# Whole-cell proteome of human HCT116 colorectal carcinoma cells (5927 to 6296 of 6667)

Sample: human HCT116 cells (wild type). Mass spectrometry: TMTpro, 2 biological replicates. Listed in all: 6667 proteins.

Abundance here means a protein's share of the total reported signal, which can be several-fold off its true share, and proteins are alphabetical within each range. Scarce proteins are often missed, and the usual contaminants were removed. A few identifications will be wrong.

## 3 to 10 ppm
symbol	protein
AASS	Alpha-aminoadipic semialdehyde synthase, mitochondrial
ABHD17B	Alpha/beta hydrolase domain-containing protein 17B
ACTN2	Alpha-actinin-2
ADARB1	Double-stranded RNA-specific editase 1
ADAT3	Probable inactive tRNA-specific adenosine deaminase-like protein 3
ADCY9	Adenylate cyclase type 9
ADGRG6	Adhesion G-protein coupled receptor G6
ADGRL1	Adhesion G protein-coupled receptor L1
AGAP2	Arf-GAP with GTPase, ANK repeat and PH domain-containing protein 2
AMACR	Alpha-methylacyl-CoA racemase
AMZ2	Archaemetzincin-2
ANKRD54	Ankyrin repeat domain-containing protein 54
ANTKMT	Adenine nucleotide translocase lysine N-methyltransferase
ANTXR2	Anthrax toxin receptor 2
AP5M1	AP-5 complex subunit mu-1
ARHGAP32	Rho GTPase-activating protein 32
ARHGAP44	Rho GTPase-activating protein 44
ARHGEF6	Rho guanine nucleotide exchange factor 6
ASPM	Abnormal spindle-like microcephaly-associated protein
ATAD2B	ATPase family AAA domain-containing protein 2B
ATAD5	ATPase family AAA domain-containing protein 5
ATG2B	Autophagy-related protein 2 homolog B
ATP6V1G1	V-type proton ATPase subunit G 1
ATP8B1	Phospholipid-transporting ATPase IC
B3GALT6	Beta-1,3-galactosyltransferase 6
B4GALNT1	Beta-1,4 N-acetylgalactosaminyltransferase 1
BACH1	Transcription regulator protein BACH1
BAK1	Bcl-2 homologous antagonist/killer
BCL3	B-cell lymphoma 3 protein
BCL7B	B-cell CLL/lymphoma 7 protein family member B
BLOC1S3	Biogenesis of lysosome-related organelles complex 1 subunit 3
BNIP3	BCL2/adenovirus E1B 19 kDa protein-interacting protein 3
BOD1	Biorientation of chromosomes in cell division protein 1
BOK	Bcl-2-related ovarian killer protein
BRAF	Serine/threonine-protein kinase B-raf
BRD3	Bromodomain-containing protein 3
BTBD9	BTB/POZ domain-containing protein 9
C1orf174	UPF0688 protein C1orf174
C2CD4C	C2 calcium-dependent domain-containing protein 4C
C2orf76	UPF0538 protein C2orf76
C9orf72	Guanine nucleotide exchange factor C9orf72
CAMK1D	Calcium/calmodulin-dependent protein kinase type 1D
CAMLG	Guided entry of tail-anchored proteins factor CAMLG
CARS2	Probable cysteine--tRNA ligase, mitochondrial
CASP4	Caspase-4
CBLL1	E3 ubiquitin-protein ligase Hakai
CCDC32	Coiled-coil domain-containing protein 32
CCDC85A	Coiled-coil domain-containing protein 85A
CCNB2	G2/mitotic-specific cyclin-B2
CCNC	Cyclin-C
CCNDBP1	Cyclin-D1-binding protein 1
CCNT2	Cyclin-T2
CD82	CD82 antigen
CD99	CD99 antigen
CDC34	Ubiquitin-conjugating enzyme E2 R1
CDIN1	CDAN1-interacting nuclease 1
CDKN1B	Cyclin-dependent kinase inhibitor 1B
CDS2	Phosphatidate cytidylyltransferase 2
CDYL2	Chromodomain Y-like protein 2
CELSR2	Cadherin EGF LAG seven-pass G-type receptor 2
CENPK	Centromere protein K
CENPS	Centromere protein S
CEP68	Centrosomal protein of 68 kDa
CERS4	Ceramide synthase 4
CHCHD6	MICOS complex subunit MIC25
CHURC1	Protein Churchill
CKAP2L	Cytoskeleton-associated protein 2-like
CKS1B	Cyclin-dependent kinases regulatory subunit 1
CLSPN	Claspin
CLSTN1	Calsyntenin-1
CNOT4	CCR4-NOT transcription complex subunit 4
COQ8A	Atypical kinase COQ8A, mitochondrial
CORO2A	Coronin-2A
CPE	Carboxypeptidase E
CRAT	Carnitine O-acetyltransferase
CRIP2	Cysteine-rich protein 2
CSNK1G3	Casein kinase I isoform gamma-3
CTSL	Procathepsin L
CUL7	Cullin-7
CWC25	Pre-mRNA-splicing factor CWC25 homolog
CYBC1	Cytochrome b-245 chaperone 1
DAZAP2	DAZ-associated protein 2
DDHD2	Triacylglycerol hydrolase DDHD2
DDX60L	Probable ATP-dependent RNA helicase DDX60-like
DEGS1	Sphingolipid delta(4)-desaturase DES1
DERL2	Derlin-2
DESI2	Deubiquitinase DESI2
DIP2C	Disco-interacting protein 2 homolog C
DMAC2	Distal membrane-arm assembly complex protein 2
DNA2	DNA replication ATP-dependent helicase/nuclease DNA2
DNASE2	Deoxyribonuclease-2-alpha
DPY19L4	Probable C-mannosyltransferase DPY19L4
DXO	Decapping and exoribonuclease protein
EAPP	E2F-associated phosphoprotein
EBAG9	Receptor-binding cancer antigen expressed on SiSo cells
EDEM3	ER degradation-enhancing alpha-mannosidase-like protein 3
EEF1AKMT4	EEF1A lysine methyltransferase 4
EEPD1	Endonuclease/exonuclease/phosphatase family domain-containing protein 1
EIF4EBP2	Eukaryotic translation initiation factor 4E-binding protein 2
EMC6	ER membrane protein complex subunit 6
ENGASE	Cytosolic endo-beta-N-acetylglucosaminidase
ENPP1	Ectonucleotide pyrophosphatase/phosphodiesterase family member 1
ENTR1	Endosome-associated-trafficking regulator 1
EPN3	Epsin-3
ERN1	Serine/threonine-protein kinase/endoribonuclease IRE1
FAIM	Fas apoptotic inhibitory molecule 1
FAM177A1	Protein FAM177A1
FAM204A	Protein FAM204A
FBXO17	F-box only protein 17
FBXW9	F-box/WD repeat-containing protein 9
FCHSD2	F-BAR and double SH3 domains protein 2
FGGY	FGGY carbohydrate kinase domain-containing protein
FHIP2B	FHF complex subunit HOOK-interacting protein 2B
FOXJ3	Forkhead box protein J3
FOXP4	Forkhead box protein P4
GAB1	GRB2-associated-binding protein 1
GALNT10	Polypeptide N-acetylgalactosaminyltransferase 10
GHDC	GH3 domain-containing protein
GLI2	Zinc finger protein GLI2
GLT8D1	Glycosyltransferase 8 domain-containing protein 1
GNPTAB	N-acetylglucosamine-1-phosphotransferase subunits alpha/beta
GOLT1B	Vesicle transport protein GOT1B
GORAB	RAB6-interacting golgin
GPATCH2	G patch domain-containing protein 2
GPN3	GPN-loop GTPase 3
GRB10	Growth factor receptor-bound protein 10
GRK3	G protein-coupled receptor kinase 3
GRK6	G protein-coupled receptor kinase 6
GSKIP	GSK3B-interacting protein
GTPBP3	5-taurinomethyluridine-[tRNA] synthase subunit GTPB3, mitochondrial
HDAC3	Histone deacetylase 3
HJURP	Holliday junction recognition protein
HMGXB4	HMG domain-containing protein 4
HSPG2	Basement membrane-specific heparan sulfate proteoglycan core protein
ICAM1	Intercellular adhesion molecule 1
IL27RA	Interleukin-27 receptor subunit alpha
ING3	Inhibitor of growth protein 3
INO80C	INO80 complex subunit C
INSR	Insulin receptor
IQSEC2	IQ motif and SEC7 domain-containing protein 2
ITGA7	Integrin alpha-7
JADE3	Protein Jade-3
KANSL3	KAT8 regulatory NSL complex subunit 3
KAT5	Histone acetyltransferase KAT5
KCTD9	BTB/POZ domain-containing protein KCTD9
KDELR2	ER lumen protein-retaining receptor 2
KDM6A	Lysine-specific demethylase 6A
KIF13A	Kinesin-like protein KIF13A
KIF5A	Kinesin heavy chain isoform 5A
KLC4	Kinesin light chain 4
KLHL12	Kelch-like protein 12
KLHL22	Kelch-like protein 22
KLHL36	Kelch-like protein 36
KMT2B	Histone-lysine N-methyltransferase 2B
KSR1	Kinase suppressor of Ras 1
LAGE3	EKC/KEOPS complex subunit LAGE3
LIN37	Protein lin-37 homolog
LMTK2	Serine/threonine-protein kinase LMTK2
LPL	Lipoprotein lipase
LYRM2	LYR motif-containing protein 2
LYRM4	LYR motif-containing protein 4
LZTR1	Leucine-zipper-like transcriptional regulator 1
MAGEA12	Melanoma-associated antigen 12
MAP3K6	Mitogen-activated protein kinase kinase kinase 6
MCFD2	Multiple coagulation factor deficiency protein 2
MCL1	Induced myeloid leukemia cell differentiation protein Mcl-1
MCM8	DNA helicase MCM8
MDM4	Protein Mdm4
MED21	Mediator of RNA polymerase II transcription subunit 21
MED27	Mediator of RNA polymerase II transcription subunit 27
MED29	Mediator of RNA polymerase II transcription subunit 29
MED7	Mediator of RNA polymerase II transcription subunit 7
MIS18BP1	Mis18-binding protein 1
MMADHC	Cobalamin trafficking protein CblD
MMGT1	ER membrane protein complex subunit 5
MPP2	MAGUK p55 subfamily member 2
MSL3	MSL complex subunit 3
MSMO1	Methylsterol monooxygenase 1
MTFR1	Mitochondrial fission regulator 1
MTG2	Mitochondrial ribosome-associated GTPase 2
MYBL2	Myb-related protein B
MYD88	Myeloid differentiation primary response protein MyD88
MYORG	Myogenesis-regulating glycosidase
NAA38	N-alpha-acetyltransferase 38, NatC auxiliary subunit
NBEAL1	Neurobeachin-like protein 1
NEBL	Nebulette
NET1	Neuroepithelial cell-transforming gene 1 protein
NHSL2	NHS-like protein 2
NIN	Ninein
NKIRAS2	NF-kappa-B inhibitor-interacting Ras-like protein 2
NME3	Nucleoside diphosphate kinase 3
NOCT	Nocturnin
NOMO2	BOS complex subunit NOMO2
NOPCHAP1	NOP protein chaperone 1
NOVA2	RNA-binding protein Nova-2
NPAT	Protein NPAT
NPRL2	GATOR1 complex protein NPRL2
NUDT10	Diphosphoinositol polyphosphate phosphohydrolase 3-alpha
NUMBL	Numb-like protein
OSBPL5	Oxysterol-binding protein-related protein 5
PAM	Peptidyl-glycine alpha-amidating monooxygenase
PATZ1	POZ-, AT hook-, and zinc finger-containing protein 1
PCLAF	PCNA-associated factor
PCTP	Phosphatidylcholine transfer protein
PDCD7	Programmed cell death protein 7
PDCL	Phosducin-like protein
PHF12	PHD finger protein 12
PHF20L1	PHD finger protein 20-like protein 1
PIGL	N-acetylglucosaminyl-phosphatidylinositol de-N-acetylase
PIK3C2B	Phosphatidylinositol 4-phosphate 3-kinase C2 domain-containing subunit beta
PLEK2	Pleckstrin-2
PLEKHA4	Pleckstrin homology domain-containing family A member 4
PLPP2	Phospholipid phosphatase 2
PMS1	PMS1 protein homolog 1
POC1A	POC1 centriolar protein homolog A
POLL	DNA polymerase lambda
POLR3F	DNA-directed RNA polymerase III subunit RPC6
POMT2	Protein O-mannosyl-transferase 2
PPP1R11	E3 ubiquitin-protein ligase PPP1R11
PRAG1	Inactive tyrosine-protein kinase PRAG1
PRDM10	PR domain zinc finger protein 10
PRDM2	PR domain zinc finger protein 2
PRKD2	Serine/threonine-protein kinase D2
PRNP	Major prion protein
PSD3	PH and SEC7 domain-containing protein 3
PTPRS	Receptor-type tyrosine-protein phosphatase S
PUS3	tRNA pseudouridine(38/39) synthase
QSOX1	Sulfhydryl oxidase 1
R3HDM4	R3H domain-containing protein 4
RAB11A	Ras-related protein Rab-11A
RAB11FIP2	Rab11 family-interacting protein 2
RAB42	Ras-related protein Rab-42
RABIF	Guanine nucleotide exchange factor MSS4
RAD51AP1	RAD51-associated protein 1
RAI1	Retinoic acid-induced protein 1
RASAL1	RasGAP-activating-like protein 1
RBL2	Retinoblastoma-like protein 2
RBM4	RNA-binding protein 4
RBMS2	RNA-binding motif, single-stranded-interacting protein 2
RCCD1	RCC1 domain-containing protein 1
RECQL5	ATP-dependent DNA helicase Q5
REEP3	Receptor expression-enhancing protein 3
RFTN1	Raftlin
RFX5	DNA-binding protein RFX5
RFX7	DNA-binding protein RFX7
RFXANK	DNA-binding protein RFXANK
RGL2	Ral guanine nucleotide dissociation stimulator-like 2
RGS3	Regulator of G-protein signaling 3
RLF	Zinc finger protein Rlf
RNF126	E3 ubiquitin-protein ligase RNF126
RNF149	E3 ubiquitin-protein ligase RNF149
RNF181	E3 ubiquitin-protein ligase RNF181
RP9	Retinitis pigmentosa 9 protein
RPP14	Ribonuclease P protein subunit p14
RPS21	Small ribosomal subunit protein eS21
RTEL1	Regulator of telomere elongation helicase 1
RTL8B	Retrotransposon Gag-like protein 8B
RTN3	Reticulon-3
RUNX1	Runt-related transcription factor 1
RWDD2B	RWD domain-containing protein 2B
SAC3D1	SAC3 domain-containing protein 1
SAPCD2	Suppressor APC domain-containing protein 2
SAV1	Protein salvador homolog 1
SCAMP2	Secretory carrier-associated membrane protein 2
SCOC	Short coiled-coil protein
SDHAF4	Succinate dehydrogenase assembly factor 4, mitochondrial
SEC14L2	SEC14-like protein 2
SELENOF	Selenoprotein F
SELENOO	Protein adenylyltransferase SelO, mitochondrial
SENP6	Sentrin-specific protease 6
SFXN5	Sideroflexin-5
SGSM3	Small G protein signaling modulator 3
SIGMAR1	Sigma non-opioid intracellular receptor 1
SIMC1	SUMO-interacting motif-containing protein 1
SIRT3	NAD-dependent protein deacetylase sirtuin-3, mitochondrial
SLC25A16	Solute carrier family 25 member 16
SLC27A3	Long-chain fatty acid transport protein 3
SLC30A6	Zinc transporter 6
SLC7A6OS	Probable RNA polymerase II nuclear localization protein SLC7A6OS
SLC9A1	Sodium/hydrogen exchanger 1
SLC9A6	Sodium/hydrogen exchanger 6
SMCR8	Guanine nucleotide exchange protein SMCR8
SNTA1	Alpha-1-syntrophin
SNX16	Sorting nexin-16
SNX24	Sorting nexin-24
SNX30	Sorting nexin-30
SNX33	Sorting nexin-33
SNX7	Sorting nexin-7
SOS2	Son of sevenless homolog 2
SPPL2A	Signal peptide peptidase-like 2A
SRCIN1	SRC kinase signaling inhibitor 1
ST13	Hsc70-interacting protein
STAMBPL1	AMSH-like protease
STX2	Syntaxin-2
SUMO1	Small ubiquitin-related modifier 1
SUOX	Sulfite oxidase, mitochondrial
SUPT4H1	Transcription elongation factor SPT4
SUV39H1	Histone-lysine N-methyltransferase SUV39H1
SUV39H2	Histone-lysine N-methyltransferase SUV39H2
SYF2	Pre-mRNA-splicing factor SYF2
SYVN1	E3 ubiquitin-protein ligase synoviolin
TAMM41	Phosphatidate cytidylyltransferase, mitochondrial
TAOK2	Serine/threonine-protein kinase TAO2
TASP1	Threonine aspartase 1
TBC1D30	TBC1 domain family member 30
TCHP	Trichoplein keratin filament-binding protein
TECPR2	Tectonin beta-propeller repeat-containing protein 2
TFAP4	Transcription factor AP-4
TGFB1	Transforming growth factor beta-1 proprotein
THTPA	Thiamine-triphosphatase
TINF2	TERF1-interacting nuclear factor 2
TMCO1	Calcium load-activated calcium channel
TMEM120B	Transmembrane protein 120B
TMEM131L	Transmembrane protein 131-like
TMEM132A	Transmembrane protein 132A
TMEM181	Transmembrane protein 181
TMEM94	Transmembrane protein 94
TNRC18	Trinucleotide repeat-containing gene 18 protein
TRAF3IP2	E3 ubiquitin ligase TRAF3IP2
TRIM21	E3 ubiquitin-protein ligase TRIM21
TRMT2B	tRNA (uracil-5-)-methyltransferase homolog B
TRPM4	Transient receptor potential cation channel subfamily M member 4
TSPAN3	Tetraspanin-3
TSTD1	Thiosulfate:glutathione sulfurtransferase
TULP3	Tubby-related protein 3
TUT4	Terminal uridylyltransferase 4
TXNDC11	Thioredoxin domain-containing protein 11
TXNDC15	Thioredoxin domain-containing protein 15
TYW1	S-adenosyl-L-methionine-dependent tRNA 4-demethylwyosine synthase TYW1
UBAC2	Ubiquitin-associated domain-containing protein 2
UBE2R2	Ubiquitin-conjugating enzyme E2 R2
UGGT2	UDP-glucose:glycoprotein glucosyltransferase 2
ULK1	Serine/threonine-protein kinase ULK1
UMAD1	UBAP1-MVB12-associated (UMA)-domain containing protein 1
UNC119	Protein unc-119 homolog A
URGCP	Up-regulator of cell proliferation
USP30	Ubiquitin carboxyl-terminal hydrolase 30
USP33	Ubiquitin carboxyl-terminal hydrolase 33
USP37	Ubiquitin carboxyl-terminal hydrolase 37
USP46	Ubiquitin carboxyl-terminal hydrolase 46
UVRAG	UV radiation resistance-associated gene protein
VMA12	Vacuolar ATPase assembly protein VMA12
VMP1	Vacuole membrane protein 1
VWDE	von Willebrand factor D and EGF domain-containing protein
WDR13	WD repeat-containing protein 13
WDR19	WD repeat-containing protein 19
WDR35	WD repeat-containing protein 35
WDR76	WD repeat-containing protein 76
WDR81	WD repeat-containing protein 81
WLS	Protein wntless homolog
WWP1	NEDD4-like E3 ubiquitin-protein ligase WWP1
XPA	DNA repair protein complementing XP-A cells
XPR1	Solute carrier family 53 member 1
XRCC3	DNA repair protein XRCC3
YIF1A	Protein YIF1A
YPEL5	Protein yippee-like 5
YY1AP1	YY1-associated protein 1
ZBED6	Zinc finger BED domain-containing protein 6
ZCRB1	Zinc finger CCHC-type and RNA-binding motif-containing protein 1
ZDHHC18	Palmitoyltransferase ZDHHC18
ZFP91	E3 ubiquitin-protein ligase ZFP91
ZFYVE19	Abscission/NoCut checkpoint regulator
ZHX2	Zinc fingers and homeoboxes protein 2
ZKSCAN8	Zinc finger protein with KRAB and SCAN domains 8
ZNF280D	Zinc finger protein 280D
ZNF407	Zinc finger protein 407
ZNF428	Zinc finger protein 428
ZNF445	Zinc finger protein 445
ZNHIT2	Zinc finger HIT domain-containing protein 2
ZNRF1	E3 ubiquitin-protein ligase ZNRF1